## Arabidopsis thaliana THI1 (Thiamine thiazole synthase, chloroplastic)

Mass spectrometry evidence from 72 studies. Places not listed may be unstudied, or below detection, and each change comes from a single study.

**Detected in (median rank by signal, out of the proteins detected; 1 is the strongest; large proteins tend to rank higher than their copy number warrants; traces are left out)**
rosette  rank 130 of 2500 (5 studies, 47 to 340)
leaf  rank 160 of 2300 (16 studies, middle half 130 to 280)
seedling  rank 280 of 3800 (18 studies, middle half 160 to 550)
leaf epidermis  rank 280 of 3700 (1 study)
whole plant  rank 390 of 4800 (4 studies, 250 to 620)
shoot  rank 370 of 4100 (6 studies, 140 to 2600)
seedling (Arabidopsis thaliana with Actinacidiphila cocklensis)  rank 320 of 2400 (1 study)
cultured cells  rank 390 of 3100 (2 studies, 220 to 560)
leaf epidermis (Arabidopsis thaliana with Fusarium graminearum)  rank 440 of 3600 (1 study)
seedling (Arabidopsis thaliana with Actinacidiphila bryophytorum)  rank 360 of 2400 (1 study)
seed  rank 290 of 1400 (3 studies, 290 to 600)
cell suspension culture  rank 540 of 4800 (1 study)
embryo  rank 380 of 1900 (1 study)
dry seed  rank 600 of 2800 (1 study)
root  rank 2600 of 4800 (3 studies, 1800 to 5300)

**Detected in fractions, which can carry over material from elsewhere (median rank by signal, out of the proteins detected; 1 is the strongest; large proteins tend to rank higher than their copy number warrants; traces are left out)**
leaf apoplast, apoplastic fluid  rank 160 of 1800 (1 study)
leaf, chloroplasts  rank 160 of 1400 (1 study)
leaf apoplast, apoplastic fluid (Arabidopsis thaliana with Albugo laibachii)  rank 200 of 2000 (1 study)
leaf, cell wall  rank 230 of 2300 (1 study)
leaf apoplast, apoplastic fluid (Arabidopsis thaliana with Albugo candida)  rank 290 of 2000 (1 study)
chloroplasts  rank 450 of 3700 (1 study)
rosette, apoplast  rank 220 of 780 (1 study)
leaf, thylakoid membranes  rank 370 of 2000 (1 study)
seed, monosomes  rank 740 of 6300 (1 study)
leaf, apoplastic fluid  rank 340 of 1300 (1 study)
cell suspension culture, soluble fraction  rank 740 of 6000 (1 study)
leaf, ammonium sulfate fraction  rank 390 of 1300 (1 study)
shoot, thylakoids  rank 720 of 2600 (1 study)
seed, polysomes  rank 1100 of 5300 (1 study)

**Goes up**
combined high light and chilling stress (72 h) vs control conditions, in Col-0 — rosette leaves of Arabidopsis thaliana Col-0 plants — 2x (n=3)
cold (5 °C, 7 days) at low light vs 20 °C at standard light, both with dexamethasone — leaves of hydroponically grown Arabidopsis thaliana Col-0 wild-type plants — 2.2x
24 h high light vs control light, wild type — leaves of five-week-old Arabidopsis thaliana plants — 1.6x (n=3)
cold acclimation vs non-acclimated — apoplastic cell wall-associated proteins extracted with CaCl2 from rosettes of Arabidopsis thaliana accession Col-0 — 3.4x (n=4)
cold acclimation vs non-acclimated — apoplastic cell wall-associated proteins extracted with CaCl2 from rosettes of Arabidopsis thaliana accession N14 — 2.2x (n=4)
imbibed (48 h) vs after-ripened seeds, monosomal fraction — seeds of Arabidopsis thaliana accession Cvi-0 — 1.5x (n=3)
Cvi-0 vs Col-0, imbibed seeds, monosomal fraction — seeds of Arabidopsis thaliana accession Cvi-0 vs seeds of Arabidopsis thaliana accession Col-0 — 2.8x (n=3)
24 h white light vs 0 h (etiolated) — whole seedlings of Arabidopsis thaliana Col-0 grown 3 days in the dark — 2.1x (n=3)
48 h white light vs 0 h (etiolated) — whole seedlings of Arabidopsis thaliana Col-0 grown 3 days in the dark — 4.9x (n=3)
72 h white light vs 0 h (etiolated) — whole seedlings of Arabidopsis thaliana Col-0 grown 3 days in the dark — 6.3x (n=3)
96 h white light vs 0 h (etiolated) — whole seedlings of Arabidopsis thaliana Col-0 grown 3 days in the dark — 6.2x (n=3)
rof1 rof2 double mutant vs wild type, both at 22 °C — rof1 rof2 double mutant Arabidopsis thaliana seedlings vs wild-type Arabidopsis thaliana seedlings — 2x (n=3)
rof1 rof2 double mutant vs wild type, both after heat acclimation at 37 °C — rof1 rof2 double mutant Arabidopsis thaliana seedlings vs wild-type Arabidopsis thaliana seedlings — 5.8x (n=3)
light-grown vs dark-grown — Arabidopsis thaliana cell suspension cultures — 2.1x (n=4)

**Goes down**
phosphate vs phosphate-starved — Arabidopsis thaliana suspension cell cultures — 2.3x (n=4)
phosphate vs phosphite — Arabidopsis thaliana suspension cell cultures — 2.1x (n=4)
iron deficiency vs control — rosette leaves of hydroponically grown Arabidopsis thaliana Col-0 plants — 1.9x (n=4)
simultaneous copper and iron deficiency vs control — rosette leaves of hydroponically grown Arabidopsis thaliana Col-0 plants — 1.8x (n=4)
pNHP1 line vs wild type — leaves of 28-day-old Arabidopsis thaliana plants — 2.3x (n=3)
pNHP2 line vs wild type — leaves of 28-day-old Arabidopsis thaliana plants — 2.6x (n=3)
48 h vs 26 h after imbibition — seeds of Arabidopsis thaliana Col-0 — 1.6x (n=3)
heterozygous uS10c deletion vs wild type — 3-day-old Arabidopsis thaliana seedlings — 1.5x (n=3)
cycloheximide (24 h) vs no cycloheximide (24 h), wild type — 15-day-old Arabidopsis thaliana Col-0 seedlings grown on MS agar with 1% sucrose — 8.5x (n=5)
lincomycin vs untreated, in Col-0 — 6-day-old Arabidopsis thaliana Col-0 seedlings — 2.5x (n=3)
var1-1 mutant vs wild type, under cold stress at 12 °C — whole Arabidopsis thaliana plants — 5x (n=3)
carbon starvation vs control with carbon — Arabidopsis thaliana Col-0 plants — 11x (n=4)
nitrogen starvation vs control with nitrogen — Arabidopsis thaliana Col-0 plants — 7.2x (n=4)
carbon starvation vs control with carbon, in atg5 knockout — Arabidopsis thaliana plants — 23x (n=4)
nitrogen starvation vs control with nitrogen, in atg5 knockout — Arabidopsis thaliana plants — 8.4x (n=4); this study has 4 more such comparisons

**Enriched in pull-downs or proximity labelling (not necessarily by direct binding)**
GAPCP1-GFP pull-down vs GFP alone — anti-GFP pull-downs of granule-enriched lysate from Arabidopsis thaliana seedlings grown in liquid culture at room temperature — 4x (n=4)
SWP73A-YFP pull-down vs YFP-only control — anti-GFP pull-downs from three-week-old Arabidopsis thaliana plants — 3.3x (n=6)
SWP73B-YFP pull-down vs YFP-only control — anti-GFP pull-downs from three-week-old Arabidopsis thaliana plants — 2.6x (n=6)
AHA-labelled click enrichment vs no-AHA control — click-enriched newly synthesized proteins from Arabidopsis thaliana seedlings — 2.3x (n=4)